Title: CCA tRNA nucleotidyltransferase 1, mitochondrial (Trnt1), Mus musculus (entries 1 to 183 of 367)

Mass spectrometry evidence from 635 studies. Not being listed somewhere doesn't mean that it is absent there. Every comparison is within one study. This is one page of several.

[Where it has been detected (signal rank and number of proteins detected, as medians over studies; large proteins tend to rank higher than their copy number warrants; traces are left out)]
B16 cells [#560 of 5600 (1 study)]
spleen B cells [#580 of 5900 (2 studies, 480 to 680)]
MH22a cells [#660 of 6300 (1 study)]
spleen T cells [#550 of 3300 (1 study)]
B cells [#740 of 6000 (3 studies, 510 to 1700)]
ML-1 cells [#850 of 7000 (1 study)]
round spermatids [#800 of 6100 (2 studies, 620 to 990)]
LLC cells [#780 of 5500 (1 study)]
B16-F10 cells [#900 of 7400 (1 study)]
activated B cells [#950 of 7800 (2 studies, 520 to 1400)]
spermatocytes [#910 of 7000 (1 study)]
EpH4 cells [#460 of 1800 (1 study)]
spinal cord neural stem cells [#810 of 5400 (1 study)]
spermatogonia [#880 of 5900 (2 studies, 800 to 960)]
primary neurons [#1100 of 9200 (1 study)]
forebrain [#990 of 7600 (1 study)]
Th17 cells [#780 of 4600 (2 studies, 630 to 930)]
NSC-34 cells [#920 of 6300 (1 study)]
marginal zone B cells [#820 of 4900 (1 study)]
splenic marginal zone B cells [#830 of 4900 (1 study)]
N9 microglia [#950 of 6300 (1 study)]
LM3 cells [#910 of 5800 (1 study)]
BV-2 cells [#950 of 6000 (5 studies, 670 to 1500)]
CGR8 cells [#960 of 6000 (1 study)]
NIH-3T3 cells [#880 of 4900 (7 studies, 710 to 2700)]
activated splenocytes [#910 of 5000 (1 study)]
Neuro-2a cells [#940 of 5200 (4 studies, 770 to 1200)]
neural retina [#1000 of 6200 (2 studies, 880 to 1200)]
cortical cultures [#860 of 4200 (1 study)]
liver sinusoidal endothelial cells [#1100 of 6500 (1 study)]
lymph node T cells [#1200 of 7000 (1 study)]
dorsal root ganglion macrophages [#640 of 1900 (1 study)]
CD4+ T cells [#1200 of 6100 (9 studies, middle half 870 to 1500)]
hepatoma cells [#1400 of 8600 (1 study)]
C2C12 myoblasts [#640 of 1700 (1 study)]
orthotopic ovarian tumor [#470 of 930 (1 study)]
lung fibroblasts [#1300 of 7100 (1 study)]
spinal cord stem cell cultures [#1100 of 4900 (1 study)]
CT26 cells [#720 of 2100 (1 study)]
activated CD4+ T cells [#1100 of 4600 (2 studies, 1000 to 1100)]
cardiomyocytes [#1200 of 5800 (2 studies)]
cortical cultures (Mus musculus with Human alphaherpesvirus 1) [#1000 of 4100 (1 study)]
blood myeloid cells [#1200 of 6000 (1 study)]
AML12 cells [#1000 of 4100 (3 studies, 830 to 1400)]
thalamus [#1500 of 8800 (1 study)]
spleen [#1200 of 6100 (13 studies, middle half 880 to 1800)]
naive CD4+ T cells [#950 of 3500 (4 studies, 440 to 1000)]
pluripotent stem cells [#1400 of 7000 (1 study)]
bone marrow [#1300 of 6200 (3 studies, 1100 to 1600)]
neuroblastoma tumor [#1500 of 8200 (2 studies, 1400 to 1600)]
CD8+ T cells [#1300 of 6500 (15 studies, middle half 1000 to 1700)]
skin fibroblasts [#1200 of 5400 (1 study)]
naive CD8+ T cells [#1100 of 4700 (2 studies, 690 to 1600)]
embryonic cerebral cortex [#1300 of 6200 (2 studies, 1000 to 1600)]
gastruloids [#1200 of 5000 (1 study)]
iKras PDAC cells [#1200 of 5100 (1 study)]
small cell lung cancer cells [#1300 of 5700 (1 study)]
diaphragm [#1300 of 6100 (1 study)]
somites [#1500 of 7500 (1 study)]
fetal liver HSPCs [#1100 of 3800 (1 study)]
lung tumor [#1200 of 5000 (2 studies, 730 to 1700)]
blood progenitor cells [#1600 of 8300 (1 study)]
lung adenocarcinoma cells [#1300 of 5500 (1 study)]
Pfa1 cells [#1100 of 4100 (1 study)]
kidney glomerulus [#1700 of 8800 (1 study)]
Hoxb8 progenitor cells [#1200 of 4800 (1 study)]
J774A.1 cells [#1400 of 5900 (1 study)]
fibroblasts [#1400 of 6400 (2 studies, 1100 to 1800)]
anterior presomitic mesoderm [#1600 of 7500 (1 study)]
cancer-associated fibroblasts [#1300 of 5500 (1 study)]
IMG microglial cells [#1600 of 7700 (2 studies)]
subcutaneous adipose tissue [#1700 of 8700 (1 study)]
paw skin [#1500 of 6900 (2 studies, 1400 to 1700)]
embryonic stem cells [#1300 of 4900 (26 studies, middle half 1100 to 1600)]
bEnd.3 cells [#1400 of 5300 (2 studies, 1000 to 1700)]
Y1 cells [#1100 of 3400 (1 study)]
adipose tissue [#1500 of 6500 (1 study)]
natural killer cells [#1300 of 4600 (2 studies, 1100 to 1400)]
sciatic nerve [#1500 of 6400 (5 studies, 950 to 2700)]
neural progenitor cells [#1300 of 4600 (2 studies)]
pancreatic cancer cells [#1600 of 7100 (1 study)]
nucleus accumbens [#1400 of 5400 (1 study)]
NCU10K cells [#1100 of 3600 (1 study)]
cortical thymic epithelial cells [#1000 of 2900 (1 study)]
Pfa1 embryonic fibroblasts [#830 of 1900 (1 study)]
retina [#1100 of 3100 (15 studies, middle half 870 to 1200)]
left atrium [#1400 of 5300 (2 studies, 1200 to 1600)]
ovary [#1600 of 6900 (2 studies, 1300 to 1900)]
peritoneal exudate cells [#1400 of 4700 (1 study)]
visceral adipose tissue [#1800 of 8700 (1 study)]
T cells [#1500 of 6100 (3 studies, 1500 to 1800)]
testis [#1400 of 5200 (9 studies, middle half 1100 to 1600)]
Ba/F3 cells [#1400 of 4900 (3 studies, 800 to 1900)]
glomerular endothelial cells [#1200 of 4000 (1 study)]
astrocytes [#1600 of 6800 (2 studies, 1400 to 1800)]
AML cells [#1500 of 5600 (1 study)]
immortalized bone marrow-derived macrophages [#1400 of 5100 (3 studies, 520 to 1400)]
right atrium [#1500 of 5500 (2 studies, 1100 to 1800)]
posterior presomitic mesoderm [#1700 of 7400 (1 study)]
cortical neurons [#1500 of 5800 (6 studies, 1100 to 2300)]
immortalized macrophages [#1400 of 4900 (1 study)]
Hepa 1-6 cells [#1600 of 6100 (2 studies)]
forebrain excitatory neurons [#1400 of 4700 (1 study)]
thymus [#1800 of 7800 (3 studies, 1400 to 2200)]
tenocytes [#1600 of 6200 (1 study)]
blastocyst [#1300 of 4300 (4 studies, 990 to 2300)]
RAW264.7 cells [#1400 of 5100 (4 studies, 490 to 1600)]
cytotoxic T cells [#1600 of 6600 (5 studies, 1500 to 1900)]
lens fiber cells [#980 of 2400 (1 study)]
cortical neurons (Mus musculus with West Nile virus) [#1400 of 4800 (1 study)]
rod photoreceptors [#670 of 1100 (1 study)]
lung tumor-derived cells [#870 of 1800 (1 study)]
corpus callosum [#1500 of 5100 (2 studies, 830 to 2100)]
neocortex [#1500 of 5100 (1 study)]
kidney medullary cells [#1300 of 4200 (1 study)]
T-cell blasts [#1300 of 4100 (1 study)]
Th2 cells [#1800 of 7200 (2 studies, 1400 to 2100)]
kidney (Mus musculus with Mouse kidney parvovirus) [#960 of 2100 (1 study)]
retinal progenitor cells [#1400 of 4700 (1 study)]
hepatocytes [#1700 of 6600 (3 studies, 1100 to 3400)]
inhibitory forebrain neurons [#1300 of 3800 (1 study)]
cerebellum [#1600 of 5500 (9 studies, middle half 1500 to 1600)]
bone marrow inflammatory monocytes [#1700 of 6700 (1 study)]
mIMCD-3 cells [#1500 of 5100 (2 studies, 1400 to 1600)]
cultured hippocampal neurons [#1400 of 4400 (1 study)]
muscle stem cells [#1700 of 5900 (2 studies, 1600 to 1700)]
alveolar type 2 cells [#1300 of 3700 (1 study)]
bone marrow pro/pre-B cells [#1400 of 4200 (1 study)]
dentate gyrus granule cell layer [#1300 of 3700 (1 study)]
head [#1700 of 5800 (1 study)]
heart left ventricle [#1500 of 4600 (4 studies, 960 to 2000)]
dorsal root ganglion [#1900 of 7900 (3 studies, 1400 to 2700)]
cortex [#1600 of 5400 (2 studies, 1000 to 2200)]
left ventricle [#1500 of 4800 (5 studies, 1300 to 2700)]
reticulocytes [#990 of 2000 (1 study)]
pericytes [#1600 of 5000 (1 study)]
mesangial cells [#1300 of 3500 (1 study)]
embryo head [#2000 of 7400 (1 study)]
preCFU-E bone marrow progenitors [#1500 of 4400 (1 study)]
sperm [#1500 of 4200 (3 studies, 1300 to 2700)]
right ventricle [#1600 of 4900 (3 studies, 1500 to 2200)]
peritoneal macrophages [#1900 of 6800 (1 study)]
peripheral nerve [#1300 of 2900 (1 study)]
preMegE bone marrow progenitors [#1500 of 4200 (1 study)]
C2C12 cells [#1800 of 6100 (2 studies, 1700 to 1900)]
hematopoietic progenitor cells [#1900 of 6600 (1 study)]
spinal cord macrophages [#2100 of 8400 (1 study)]
KPK cells [#1400 of 3700 (1 study)]
nucleus pulposus [#1500 of 4300 (1 study)]
oocytes [#1400 of 3700 (3 studies, 1300 to 1900)]
jejunum [#1700 of 5400 (3 studies, 1600 to 2400)]
primary hepatocytes [#1700 of 4900 (2 studies, 1300 to 2000)]
BMA3.1A7 cells [#1800 of 5500 (1 study)]
cortical astrocytes [#1900 of 6500 (1 study)]
intestinal organoids [#1700 of 5300 (2 studies, 1500 to 2000)]
pre-B cells [#1300 of 3000 (2 studies, 1100 to 1600)]
thoracic aorta [#2100 of 7900 (1 study)]
cultured microglia [#2000 of 7000 (1 study)]
embryonic fibroblasts [#1700 of 5000 (25 studies, middle half 1300 to 1900)]
activated T cells [#1200 of 2300 (1 study)]
hypothalamus [#1900 of 6200 (6 studies, 1300 to 2600)]
femur [#1900 of 6200 (1 study)]
preosteoclasts [#1800 of 5600 (1 study)]
splenic CD4+ T cells [#1000 of 1700 (1 study)]
E0771 cells [#1900 of 6000 (1 study)]
MPC3 cells [#1200 of 2500 (1 study)]
osteoclasts [#1500 of 3400 (1 study)]
macrophages [#1800 of 5500 (2 studies, 1600 to 2100)]
microglia [#1900 of 6000 (9 studies, middle half 1700 to 2200)]
forearm bone [#2000 of 6400 (1 study)]
midbrain [#1800 of 5100 (1 study)]
mast cells [#2000 of 6600 (1 study)]
γδT17 cells [#2000 of 6100 (1 study)]
cerebral cortex [#1800 of 5000 (13 studies, middle half 1600 to 2000)]
glomeruli [#2500 of 9700 (1 study)]
neural stem cells [#1500 of 3600 (4 studies, 920 to 1800)]
muscle satellite cells [#1400 of 2700 (1 study)]
pelvis [#2000 of 6100 (1 study)]
colon [#2100 of 6100 (6 studies, 1600 to 3500)]
embryo [#1900 of 5400 (2 studies, 1400 to 2400)]
striatum [#2000 of 5700 (7 studies, 1700 to 3200)]
bone marrow-derived macrophages [#2100 of 6100 (9 studies, middle half 1600 to 2200)]
large intestine [#2300 of 7300 (1 study)]